# Candida albicans Mitochondrial outer membrane protein porin (POR1)

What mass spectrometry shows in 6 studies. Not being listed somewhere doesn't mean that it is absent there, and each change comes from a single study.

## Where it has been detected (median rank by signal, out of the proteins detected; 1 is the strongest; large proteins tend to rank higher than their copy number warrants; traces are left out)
  bone marrow-derived macrophages (Mus musculus with Candida albicans); #96 of 9300 (1 study)
  cultured cells; #84 of 3600 (3 studies, 49 to 210)

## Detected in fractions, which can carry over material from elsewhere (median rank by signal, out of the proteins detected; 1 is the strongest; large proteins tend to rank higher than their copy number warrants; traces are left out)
  cultured cells, mitochondria; #8 of 2000 (1 study)
  biofilm, extracellular vesicles; #59 of 400 (1 study)